Cavia porcellus ABHD11, AB hydrolase-1 domain-containing protein

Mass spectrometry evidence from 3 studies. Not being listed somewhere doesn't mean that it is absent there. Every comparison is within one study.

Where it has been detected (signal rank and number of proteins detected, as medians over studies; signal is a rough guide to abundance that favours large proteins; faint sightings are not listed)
  cochlea [#840 of 1300 (1 study)]
  sclera [#2200 of 6100 (1 study)]
  retina [#2900 of 6600 (1 study)]
  choroid [#3100 of 6700 (1 study)]

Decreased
  left ventricle free wall of guinea pig hearts | aortic constriction plus isoproterenol heart failure vs sham control | 1.3× (n=4)